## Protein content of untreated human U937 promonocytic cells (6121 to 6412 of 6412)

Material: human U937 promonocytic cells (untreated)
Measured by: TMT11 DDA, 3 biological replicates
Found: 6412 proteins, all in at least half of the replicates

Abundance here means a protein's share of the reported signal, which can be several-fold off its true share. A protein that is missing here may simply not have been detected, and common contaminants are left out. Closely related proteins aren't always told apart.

| rank | gene name | name | share (ppm) | seen in |
| --- | --- | --- | --- | --- |
| 6121 | FSIP2 | Fibrous sheath-interacting protein 2 | 1.3 | 3/3 |
| 6122 | TFEC | Transcription factor EC | 1.3 | 2/3 |
| 6123 | SELENOK | Selenoprotein K | 1.3 | 3/3 |
| 6124 | IQSEC1 | IQ motif and SEC7 domain-containing protein 1 | 1.3 | 3/3 |
| 6125 | NFAT5 | Nuclear factor of activated T-cells 5 | 1.3 | 3/3 |
| 6126 | TRIT1 | tRNA dimethylallyltransferase | 1.3 | 3/3 |
| 6127 | CHSY3 | Chondroitin sulfate synthase 3 | 1.3 | 2/3 |
| 6128 | GEN1 | Flap endonuclease GEN homolog 1 | 1.3 | 2/3 |
| 6129 | SEMA4A | Semaphorin-4A | 1.3 | 3/3 |
| 6130 | LZTS2 | Leucine zipper putative tumor suppressor 2 | 1.3 | 3/3 |
| 6131 | SMPD2 | Sphingomyelin phosphodiesterase 2 | 1.3 | 3/3 |
| 6132 | TYK2 | Non-receptor tyrosine-protein kinase TYK2 | 1.3 | 2/3 |
| 6133 | HSP90AB4P | Putative heat shock protein HSP 90-beta 4 | 1.3 | 3/3 |
| 6134 | TMEM120A | Transmembrane protein 120A | 1.3 | 2/3 |
| 6135 | PHAF1 | Phagosome assembly factor 1 | 1.3 | 2/3 |
| 6136 | SLC27A3 | Long-chain fatty acid transport protein 3 | 1.3 | 3/3 |
| 6137 | SGO1 | Shugoshin 1 | 1.3 | 2/3 |
| 6138 | PIK3C2B | Phosphatidylinositol 4-phosphate 3-kinase C2 domain-containing subunit beta | 1.3 | 3/3 |
| 6139 | TMEM167A | Protein kish-A | 1.3 | 3/3 |
| 6140 | GLT8D1 | Glycosyltransferase 8 domain-containing protein 1 | 1.3 | 3/3 |
| 6141 | SESN2 | Sestrin-2 | 1.3 | 2/3 |
| 6142 | PPFIA2 | Liprin-alpha-2 | 1.3 | 2/3 |
| 6143 | PPFIBP2 | Liprin-beta-2 | 1.3 | 3/3 |
| 6144 | CLIC5 | Chloride intracellular channel protein 5 | 1.2 | 3/3 |
| 6145 | ZNF384 | Zinc finger protein 384 | 1.2 | 3/3 |
| 6146 | MIER3 | Mesoderm induction early response protein 3 | 1.2 | 3/3 |
| 6147 | SNX16 | Sorting nexin-16 | 1.2 | 2/3 |
| 6148 | CNNM4 | Metal transporter CNNM4 | 1.2 | 2/3 |
| 6149 | COPRS | Coordinator of PRMT5 and differentiation stimulator | 1.2 | 3/3 |
| 6150 | ATAD5 | ATPase family AAA domain-containing protein 5 | 1.2 | 3/3 |
| 6151 | TTC21B | Tetratricopeptide repeat protein 21B | 1.2 | 3/3 |
| 6152 | REXO1 | RNA exonuclease 1 homolog | 1.2 | 2/3 |
| 6153 | SIGLEC9 | Sialic acid-binding Ig-like lectin 9 | 1.2 | 2/3 |
| 6154 | TNRC6A | Trinucleotide repeat-containing gene 6A protein | 1.2 | 2/3 |
| 6155 | HDAC5 | Histone deacetylase 5 | 1.2 | 2/3 |
| 6156 | PIAS2 | E3 SUMO-protein ligase PIAS2 | 1.2 | 3/3 |
| 6157 | DFFB | DNA fragmentation factor subunit beta | 1.2 | 2/3 |
| 6158 | PIGO | GPI ethanolamine phosphate transferase 3, catalytic subunit | 1.2 | 2/3 |
| 6159 | TRIM16 | Tripartite motif-containing protein 16 | 1.2 | 3/3 |
| 6160 | NCOA1 | Nuclear receptor coactivator 1 | 1.2 | 3/3 |
| 6161 | NOMO2 | BOS complex subunit NOMO2 | 1.2 | 2/3 |
| 6162 | FMNL3 | Formin-like protein 3 | 1.2 | 3/3 |
| 6163 | AKNA | Microtubule organization protein AKNA | 1.2 | 3/3 |
| 6164 | RBBP8 | DNA endonuclease RBBP8 | 1.2 | 2/3 |
| 6165 | LRRCC1 | Leucine-rich repeat and coiled-coil domain-containing protein 1 | 1.2 | 2/3 |
| 6166 | OTUD7B | OTU domain-containing protein 7B | 1.2 | 2/3 |
| 6167 | TYROBP | TYRO protein tyrosine kinase-binding protein | 1.2 | 3/3 |
| 6168 | ZNG1B | Zinc-regulated GTPase metalloprotein activator 1B | 1.2 | 3/3 |
| 6169 | LAMC1 | Laminin subunit gamma-1 | 1.2 | 2/3 |
| 6170 | CCDC138 | Coiled-coil domain-containing protein 138 | 1.2 | 2/3 |
| 6171 | PIMREG | Protein PIMREG | 1.2 | 3/3 |
| 6172 | PYGO2 | Pygopus homolog 2 | 1.2 | 3/3 |
| 6173 | PIEZO1 | Piezo-type mechanosensitive ion channel component 1 | 1.2 | 3/3 |
| 6174 | IKBKE | Inhibitor of nuclear factor kappa-B kinase subunit epsilon | 1.1 | 3/3 |
| 6175 | STIL | SCL-interrupting locus protein | 1.1 | 3/3 |
| 6176 | CXCR4 | C-X-C chemokine receptor type 4 | 1.1 | 3/3 |
| 6177 | ZNF277 | Zinc finger protein 277 | 1.1 | 3/3 |
| 6178 | EEF1AKMT1 | EEF1A lysine methyltransferase 1 | 1.1 | 3/3 |
| 6179 | DGKG | Diacylglycerol kinase gamma | 1.1 | 2/3 |
| 6180 | MAPK12 | Mitogen-activated protein kinase 12 | 1.1 | 2/3 |
| 6181 | ZFYVE26 | Zinc finger FYVE domain-containing protein 26 | 1.1 | 3/3 |
| 6182 | FAR2 | Fatty acyl-CoA reductase 2 | 1.1 | 2/3 |
| 6183 | GPSM2 | G-protein-signaling modulator 2 | 1.1 | 2/3 |
| 6184 | MEX3C | RNA-binding E3 ubiquitin-protein ligase MEX3C | 1.1 | 2/3 |
| 6185 | SLC30A5 | Proton-coupled zinc antiporter SLC30A5 | 1.1 | 2/3 |
| 6186 | FBXO46 | F-box only protein 46 | 1.1 | 2/3 |
| 6187 | ANAPC10 | Anaphase-promoting complex subunit 10 | 1.1 | 2/3 |
| 6188 | SH3PXD2A | SH3 and PX domain-containing protein 2A | 1.1 | 3/3 |
| 6189 | ADGRE2 | Adhesion G protein-coupled receptor E2 | 1.1 | 3/3 |
| 6190 | SLC25A51 | Mitochondrial nicotinamide adenine dinucleotide transporter SLC25A51 | 1.1 | 3/3 |
| 6191 | SNTB2 | Beta-2-syntrophin | 1.1 | 3/3 |
| 6192 | THUMPD2 | U6 snRNA (guanine-N(2))-methyltransferase THUMPD2 | 1.1 | 3/3 |
| 6193 | RALGAPA1 | Ral GTPase-activating protein subunit alpha-1 | 1.1 | 3/3 |
| 6194 | CEP78 | Centrosomal protein of 78 kDa | 1.1 | 2/3 |
| 6195 | MED7 | Mediator of RNA polymerase II transcription subunit 7 | 1.1 | 3/3 |
| 6196 | ZNF22 | Zinc finger protein 22 | 1.1 | 2/3 |
| 6197 | HIDE1 | Protein HIDE1 | 1.1 | 2/3 |
| 6198 | CDKN2B | Cyclin-dependent kinase 4 inhibitor B | 1 | 3/3 |
| 6199 | TBC1D14 | TBC1 domain family member 14 | 1 | 3/3 |
| 6200 | SPAG1 | Sperm-associated antigen 1 | 1 | 2/3 |
| 6201 | DPCD | Protein DPCD | 1 | 2/3 |
| 6202 | STX6 | Syntaxin-6 | 1 | 2/3 |
| 6203 | CD300LF | CMRF35-like molecule 1 | 1 | 2/3 |
| 6204 | KCTD21 | BTB/POZ domain-containing protein KCTD21 | 1 | 3/3 |
| 6205 | KANSL1 | KAT8 regulatory NSL complex subunit 1 | 1 | 2/3 |
| 6206 | BRAF | Serine/threonine-protein kinase B-raf | 1 | 2/3 |
| 6207 | TMCO4 | Transmembrane and coiled-coil domain-containing protein 4 | 1 | 3/3 |
| 6208 | TMLHE | Trimethyllysine dioxygenase, mitochondrial | 1 | 2/3 |
| 6209 | NXN | Nucleoredoxin | 1 | 2/3 |
| 6210 | JUN | Transcription factor Jun | 1 | 3/3 |
| 6211 | ATG101 | Autophagy-related protein 101 | 1 | 3/3 |
| 6212 | ADCY3 | Adenylate cyclase type 3 | 1 | 3/3 |
| 6213 | ASXL3 | Putative Polycomb group protein ASXL3 | 1 | 3/3 |
| 6214 | LDLRAP1 | Low density lipoprotein receptor adapter protein 1 | 1 | 2/3 |
| 6215 | CES3 | Carboxylesterase 3 | 1 | 2/3 |
| 6216 | TPST2 | Protein-tyrosine sulfotransferase 2 | 1 | 3/3 |
| 6217 | FEM1B | Protein fem-1 homolog B | 1 | 2/3 |
| 6218 | CASK | Peripheral plasma membrane protein CASK | 1 | 3/3 |
| 6219 | TAGAP | T-cell activation Rho GTPase-activating protein | 0.99 | 3/3 |
| 6220 | SLA | Src-like-adapter | 0.99 | 2/3 |
| 6221 | FASTKD3 | FAST kinase domain-containing protein 3, mitochondrial | 0.99 | 2/3 |
| 6222 | SH3BP5L | SH3 domain-binding protein 5-like | 0.99 | 3/3 |
| 6223 | ABHD17C | Alpha/beta hydrolase domain-containing protein 17C | 0.99 | 3/3 |
| 6224 | CCNT2 | Cyclin-T2 | 0.98 | 2/3 |
| 6225 | RINL | Ras and Rab interactor-like protein | 0.98 | 2/3 |
| 6226 | PNPLA2 | Patatin-like phospholipase domain-containing protein 2 | 0.98 | 3/3 |
| 6227 | MTG1 | Mitochondrial ribosome-associated GTPase 1 | 0.97 | 2/3 |
| 6228 | ANKRD39 | Ankyrin repeat domain-containing protein 39 | 0.97 | 3/3 |
| 6229 | ARHGAP39 | Rho GTPase-activating protein 39 | 0.97 | 2/3 |
| 6230 | LENG9 | Leukocyte receptor cluster member 9 | 0.96 | 2/3 |
| 6231 | RAB2B | Ras-related protein Rab-2B | 0.95 | 3/3 |
| 6232 | MYO1D | Unconventional myosin-Id | 0.95 | 3/3 |
| 6233 | TOR2A | Torsin-2A | 0.95 | 3/3 |
| 6234 | RIC8B | Chaperone Ric-8B | 0.94 | 2/3 |
| 6235 | MCL1 | Induced myeloid leukemia cell differentiation protein Mcl-1 | 0.94 | 2/3 |
| 6236 | ARHGAP11A | Rho GTPase-activating protein 11A | 0.94 | 2/3 |
| 6237 | NRP1 | Neuropilin-1 | 0.93 | 3/3 |
| 6238 | CLEC16A | Protein CLEC16A | 0.93 | 3/3 |
| 6239 | SLC19A1 | Reduced folate transporter | 0.92 | 3/3 |
| 6240 | C1orf21 | Uncharacterized protein C1orf21 | 0.92 | 3/3 |
| 6241 | PPL | Periplakin | 0.92 | 2/3 |
| 6242 | TNNC2 | Troponin C, skeletal muscle | 0.92 | 3/3 |
| 6243 | MED13L | Mediator of RNA polymerase II transcription subunit 13-like | 0.91 | 3/3 |
| 6244 | KIF27 | Kinesin-like protein KIF27 | 0.9 | 3/3 |
| 6245 | RRAGD | Ras-related GTP-binding protein D | 0.9 | 2/3 |
| 6246 | NEURL4 | Neuralized-like protein 4 | 0.9 | 3/3 |
| 6247 | EPHX1 | Epoxide hydrolase 1 | 0.9 | 3/3 |
| 6248 | ATG13 | Autophagy-related protein 13 | 0.9 | 3/3 |
| 6249 | FHAD1 | Forkhead-associated domain-containing protein 1 | 0.89 | 2/3 |
| 6250 | DTWD1 | tRNA-uridine aminocarboxypropyltransferase 1 | 0.89 | 3/3 |
| 6251 | FIG4 | Polyphosphoinositide phosphatase | 0.89 | 2/3 |
| 6252 | MGLL | Monoglyceride lipase | 0.89 | 2/3 |
| 6253 | ZNF646 | Zinc finger protein 646 | 0.88 | 3/3 |
| 6254 | RENBP | N-acylglucosamine 2-epimerase | 0.88 | 3/3 |
| 6255 | PXMP2 | Peroxisomal membrane protein 2 | 0.88 | 2/3 |
| 6256 | RUNX3 | Runt-related transcription factor 3 | 0.87 | 3/3 |
| 6257 | ZMYM1 | Zinc finger MYM-type protein 1 | 0.87 | 2/3 |
| 6258 | B3GLCT | Beta-1,3-glucosyltransferase | 0.87 | 2/3 |
| 6259 | TYSND1 | Peroxisomal leader peptide-processing protease | 0.87 | 2/3 |
| 6260 | NHEJ1 | Non-homologous end-joining factor 1 | 0.87 | 3/3 |
| 6261 | SPATS2 | Spermatogenesis-associated serine-rich protein 2 | 0.86 | 2/3 |
| 6262 | ADGRA2 | Adhesion G protein-coupled receptor A2 | 0.85 | 3/3 |
| 6263 | MYO1C | Unconventional myosin-Ic | 0.85 | 3/3 |
| 6264 | CTDSP1 | Carboxy-terminal domain RNA polymerase II polypeptide A small phosphatase 1 | 0.84 | 2/3 |
| 6265 | LRRIQ1 | Leucine-rich repeat- and IQ domain-containing protein 1 | 0.84 | 3/3 |
| 6266 | MT-CO1 | Cytochrome c oxidase subunit 1 | 0.84 | 3/3 |
| 6267 | DCP1B | mRNA-decapping enzyme 1B | 0.84 | 3/3 |
| 6268 | SPATA31H1 | Spermatogenesis-associated protein 31H1 | 0.84 | 2/3 |
| 6269 | USP40 | Ubiquitin carboxyl-terminal hydrolase 40 | 0.83 | 3/3 |
| 6270 | SNX13 | Sorting nexin-13 | 0.83 | 2/3 |
| 6271 | XPR1 | Solute carrier family 53 member 1 | 0.83 | 2/3 |
| 6272 | ITGAX | Integrin alpha-X | 0.83 | 2/3 |
| 6273 | MAFF | Transcription factor MafF | 0.82 | 3/3 |
| 6274 | UBE2L5 | Ubiquitin-conjugating enzyme E2 L5 | 0.82 | 3/3 |
| 6275 | PPFIA3 | Liprin-alpha-3 | 0.81 | 2/3 |
| 6276 | PRSS3 | Trypsin-3 | 0.8 | 2/3 |
| 6277 | ZNF131 | Zinc finger protein 131 | 0.8 | 3/3 |
| 6278 | U2AF1L4 | Splicing factor U2AF 26 kDa subunit | 0.8 | 2/3 |
| 6279 | IFT56 | Intraflagellar transport protein 56 | 0.8 | 3/3 |
| 6280 | GANC | Neutral alpha-glucosidase C | 0.8 | 3/3 |
| 6281 | GALNT14 | Polypeptide N-acetylgalactosaminyltransferase 14 | 0.8 | 2/3 |
| 6282 | PDE4DIP | Myomegalin | 0.8 | 2/3 |
| 6283 | RCBTB2 | RCC1 and BTB domain-containing protein 2 | 0.79 | 3/3 |
| 6284 | GDPGP1 | GDP-D-glucose phosphorylase 1 | 0.79 | 3/3 |
| 6285 | CNOT6L | CCR4-NOT transcription complex subunit 6-like | 0.79 | 2/3 |
| 6286 | FERRY3 | Ferry endosomal RAB5 effector complex subunit 3 | 0.79 | 2/3 |
| 6287 | RELB | Transcription factor RelB | 0.79 | 2/3 |
| 6288 | PHC3 | Polyhomeotic-like protein 3 | 0.79 | 3/3 |
| 6289 | NSUN5P2 | Putative methyltransferase NSUN5C | 0.78 | 2/3 |
| 6290 | DHRS13 | Dehydrogenase/reductase SDR family member 13 | 0.78 | 2/3 |
| 6291 | IFT81 | Intraflagellar transport protein 81 homolog | 0.77 | 3/3 |
| 6292 | TAB3 | TGF-beta-activated kinase 1 and MAP3K7-binding protein 3 | 0.77 | 2/3 |
| 6293 | HSPG2 | Basement membrane-specific heparan sulfate proteoglycan core protein | 0.76 | 2/3 |
| 6294 | MAP3K3 | Mitogen-activated protein kinase kinase kinase 3 | 0.76 | 2/3 |
| 6295 | SCLT1 | Sodium channel and clathrin linker 1 | 0.75 | 3/3 |
| 6296 | TTC17 | Tetratricopeptide repeat protein 17 | 0.75 | 2/3 |
| 6297 | E2F3 | Transcription factor E2F3 | 0.75 | 2/3 |
| 6298 | ANKRD11 | Ankyrin repeat domain-containing protein 11 | 0.74 | 2/3 |
| 6299 | FBXO28 | F-box only protein 28 | 0.73 | 2/3 |
| 6300 | POMK | Protein O-mannose kinase | 0.73 | 2/3 |
| 6301 | L3MBTL2 | Lethal(3)malignant brain tumor-like protein 2 | 0.73 | 2/3 |
| 6302 | DAPK1 | Death-associated protein kinase 1 | 0.73 | 2/3 |
| 6303 | ILRUN | Protein ILRUN | 0.72 | 2/3 |
| 6304 | DONSON | Protein downstream neighbor of Son | 0.72 | 2/3 |
| 6305 | RIBC2 | RIB43A-like with coiled-coils protein 2 | 0.72 | 2/3 |
| 6306 | RAD51D | DNA repair protein RAD51 homolog 4 | 0.71 | 3/3 |
| 6307 | C18orf21 | UPF0711 protein C18orf21 | 0.7 | 2/3 |
| 6308 | RBM4B | RNA-binding protein 4B | 0.68 | 2/3 |
| 6309 | DNA2 | DNA replication ATP-dependent helicase/nuclease DNA2 | 0.68 | 3/3 |
| 6310 | CLDND1 | Claudin domain-containing protein 1 | 0.68 | 3/3 |
| 6311 | ATP1A2 | Sodium/potassium-transporting ATPase subunit alpha-2 | 0.68 | 3/3 |
| 6312 | CIC | Protein capicua homolog | 0.67 | 3/3 |
| 6313 | ABHD5 | 1-acylglycerol-3-phosphate O-acyltransferase ABHD5 | 0.66 | 3/3 |
| 6314 | ZKSCAN8 | Zinc finger protein with KRAB and SCAN domains 8 | 0.66 | 2/3 |
| 6315 | R3HCC1L | Coiled-coil domain-containing protein R3HCC1L | 0.66 | 2/3 |
| 6316 | RAD54B | DNA repair and recombination protein RAD54B | 0.66 | 2/3 |
| 6317 | R3HCC1 | R3H and coiled-coil domain-containing protein 1 | 0.66 | 2/3 |
| 6318 | RAP1B | Ras-related protein Rap-1b | 0.66 | 3/3 |
| 6319 | EMP3 | Epithelial membrane protein 3 | 0.66 | 3/3 |
| 6320 | ZFYVE27 | Protrudin | 0.65 | 2/3 |
| 6321 | BAHD1 | Bromo adjacent homology domain-containing 1 protein | 0.65 | 3/3 |
| 6322 | MAPDA | N6-Methyl-AMP deaminase | 0.65 | 3/3 |
| 6323 | TMCO6 | Transmembrane and coiled-coil domain-containing protein 6 | 0.64 | 2/3 |
| 6324 | TMUB2 | Transmembrane and ubiquitin-like domain-containing protein 2 | 0.64 | 3/3 |
| 6325 | FAN1 | Fanconi-associated nuclease 1 | 0.63 | 2/3 |
| 6326 | STK17A | Serine/threonine-protein kinase 17A | 0.62 | 2/3 |
| 6327 | RBSN | Rabenosyn-5 | 0.62 | 3/3 |
| 6328 | AFF1 | AF4/FMR2 family member 1 | 0.61 | 2/3 |
| 6329 | SIRT7 | NAD-dependent protein deacetylase sirtuin-7 | 0.61 | 3/3 |
| 6330 | DDHD2 | Triacylglycerol hydrolase DDHD2 | 0.61 | 3/3 |
| 6331 | ZNF593 | Zinc finger protein 593 | 0.6 | 3/3 |
| 6332 | TFCP2L1 | Transcription factor CP2-like protein 1 | 0.6 | 2/3 |
| 6333 | POU2F2 | POU domain, class 2, transcription factor 2 | 0.6 | 2/3 |
| 6334 | TBC1D17 | TBC1 domain family member 17 | 0.59 | 2/3 |
| 6335 | DCAF12 | DDB1- and CUL4-associated factor 12 | 0.59 | 2/3 |
| 6336 | MAPK8IP3 | C-Jun-amino-terminal kinase-interacting protein 3 | 0.59 | 2/3 |
| 6337 | DENND1B | DENN domain-containing protein 1B | 0.59 | 3/3 |
| 6338 | MT1L | Metallothionein-1L | 0.59 | 3/3 |
| 6339 | TNFSF14 | Tumor necrosis factor ligand superfamily member 14 | 0.58 | 2/3 |
| 6340 | TRAF1 | TNF receptor-associated factor 1 | 0.57 | 3/3 |
| 6341 | MCPH1 | Microcephalin | 0.57 | 3/3 |
| 6342 | FBXO43 | F-box only protein 43 | 0.57 | 2/3 |
| 6343 | POM121 | Nuclear envelope pore membrane protein POM 121 | 0.56 | 2/3 |
| 6344 | OSBPL5 | Oxysterol-binding protein-related protein 5 | 0.56 | 2/3 |
| 6345 | CRYL1 | Lambda-crystallin homolog | 0.56 | 2/3 |
| 6346 | TMOD1 | Tropomodulin-1 | 0.55 | 3/3 |
| 6347 | BICD1 | Protein bicaudal D homolog 1 | 0.54 | 3/3 |
| 6348 | DNAJB4 | DnaJ homolog subfamily B member 4 | 0.52 | 2/3 |
| 6349 | GLIPR1 | Glioma pathogenesis-related protein 1 | 0.52 | 2/3 |
| 6350 | COP1 | E3 ubiquitin-protein ligase COP1 | 0.5 | 2/3 |
| 6351 | PIP4P2 | Type 2 phosphatidylinositol 4,5-bisphosphate 4-phosphatase | 0.49 | 2/3 |
| 6352 | CD300A | CMRF35-like molecule 8 | 0.48 | 2/3 |
| 6353 | FCER2 | Low affinity immunoglobulin epsilon Fc receptor | 0.48 | 2/3 |
| 6354 | FFAR2 | Free fatty acid receptor 2 | 0.47 | 3/3 |
| 6355 | ALDH1L1 | Cytosolic 10-formyltetrahydrofolate dehydrogenase | 0.47 | 2/3 |
| 6356 | TEFM | Transcription elongation factor, mitochondrial | 0.47 | 2/3 |
| 6357 | THNSL1 | Threonine synthase-like 1 | 0.47 | 2/3 |
| 6358 | CPNE8 | Copine-8 | 0.46 | 2/3 |
| 6359 | SCAI | Protein SCAI | 0.46 | 2/3 |
| 6360 | VEZT | Vezatin | 0.45 | 2/3 |
| 6361 | UBXN2B | UBX domain-containing protein 2B | 0.45 | 2/3 |
| 6362 | PGS1 | CDP-diacylglycerol--glycerol-3-phosphate 3-phosphatidyltransferase, mitochondrial | 0.45 | 2/3 |
| 6363 | DPP10 | Inactive dipeptidyl peptidase 10 | 0.44 | 2/3 |
| 6364 | SMYD4 | Protein-lysine N-methyltransferase SMYD4 | 0.44 | 3/3 |
| 6365 | MAP3K6 | Mitogen-activated protein kinase kinase kinase 6 | 0.44 | 3/3 |
| 6366 | CEP170P1 | Cep170-like protein | 0.43 | 3/3 |
| 6367 | LARP1B | La-related protein 1B | 0.43 | 2/3 |
| 6368 | RASGRP4 | RAS guanyl-releasing protein 4 | 0.43 | 2/3 |
| 6369 | FBH1 | F-box DNA helicase 1 | 0.42 | 2/3 |
| 6370 | EIF2AK3 | Eukaryotic translation initiation factor 2-alpha kinase 3 | 0.42 | 2/3 |
| 6371 | NAA80 | N-alpha-acetyltransferase 80 | 0.42 | 2/3 |
| 6372 | DZIP1 | Cilium assembly protein DZIP1 | 0.41 | 2/3 |
| 6373 | SP4 | Transcription factor Sp4 | 0.41 | 2/3 |
| 6374 | ERCC8 | DNA excision repair protein ERCC-8 | 0.39 | 3/3 |
| 6375 | MOB3B | MOB kinase activator 3B | 0.39 | 2/3 |
| 6376 | H3C15 | Histone H3.2 | 0.38 | 2/3 |
| 6377 | CENPL | Centromere protein L | 0.38 | 2/3 |
| 6378 | TMEM222 | Transmembrane protein 222 | 0.37 | 2/3 |
| 6379 | PHLDB1 | Pleckstrin homology-like domain family B member 1 | 0.37 | 2/3 |
| 6380 | GRK3 | G protein-coupled receptor kinase 3 | 0.37 | 2/3 |
| 6381 | CPAP | Centrosomal P4.1-associated protein | 0.36 | 2/3 |
| 6382 | VCAN | Versican core protein | 0.35 | 2/3 |
| 6383 | GPANK1 | G patch domain and ankyrin repeat-containing protein 1 | 0.35 | 2/3 |
| 6384 | PPP1R12B | Protein phosphatase 1 regulatory subunit 12B | 0.35 | 3/3 |
| 6385 | APBA3 | Amyloid-beta A4 precursor protein-binding family A member 3 | 0.35 | 2/3 |
| 6386 | TTPAL | Alpha-tocopherol transfer protein-like | 0.34 | 2/3 |
| 6387 | PHKA1 | Phosphorylase b kinase regulatory subunit alpha, skeletal muscle isoform | 0.33 | 2/3 |
| 6388 | RAB3IP | Rab-3A-interacting protein | 0.33 | 3/3 |
| 6389 | CLTCL1 | Clathrin heavy chain 2 | 0.33 | 2/3 |
| 6390 | PLEKHF1 | Pleckstrin homology domain-containing family F member 1 | 0.33 | 3/3 |
| 6391 | NOTCH1 | Neurogenic locus notch homolog protein 1 | 0.32 | 3/3 |
| 6392 | TRIM36 | E3 ubiquitin-protein ligase TRIM36 | 0.32 | 2/3 |
| 6393 | ZNRF1 | E3 ubiquitin-protein ligase ZNRF1 | 0.32 | 2/3 |
| 6394 | TYRO3 | Tyrosine-protein kinase receptor TYRO3 | 0.3 | 2/3 |
| 6395 | TSC22D3 | TSC22 domain family protein 3 | 0.28 | 3/3 |
| 6396 | PFKM | ATP-dependent 6-phosphofructokinase, muscle type | 0.27 | 2/3 |
| 6397 | S100B | Protein S100-B | 0.27 | 2/3 |
| 6398 | NDEL1 | Nuclear distribution protein nudE-like 1 | 0.26 | 2/3 |
| 6399 | SMAD3 | Mothers against decapentaplegic homolog 3 | 0.22 | 2/3 |
| 6400 | RAB11FIP2 | Rab11 family-interacting protein 2 | 0.21 | 2/3 |
| 6401 | ANP32CP | Putative uncharacterized protein ANP32CP | 0.2 | 2/3 |
| 6402 | RUBCN | Run domain Beclin-1-interacting and cysteine-rich domain-containing protein | 0.19 | 2/3 |
| 6403 | BDP1 | Transcription factor TFIIIB component B'' homolog | 0.18 | 2/3 |
| 6404 | AKAP11 | A-kinase anchor protein 11 | 0.18 | 2/3 |
| 6405 | CYBRD1 | Plasma membrane ascorbate-dependent reductase CYBRD1 | 0.18 | 2/3 |
| 6406 | CCT6B | T-complex protein 1 subunit zeta-2 | 0.18 | 2/3 |
| 6407 | HPCA | Neuron-specific calcium-binding protein hippocalcin | 0.17 | 2/3 |
| 6408 | ASPHD1 | Aspartate beta-hydroxylase domain-containing protein 1 | 0.16 | 2/3 |
| 6409 | MINDY1 | Ubiquitin carboxyl-terminal hydrolase MINDY-1 | 0.13 | 2/3 |
| 6410 | EPHB2 | Ephrin type-B receptor 2 | 0.12 | 2/3 |
| 6411 | NAV1 | Neuron navigator 1 | 0.12 | 2/3 |
| 6412 | TUBB1 | Tubulin beta-1 chain | 0.096 | 2/3 |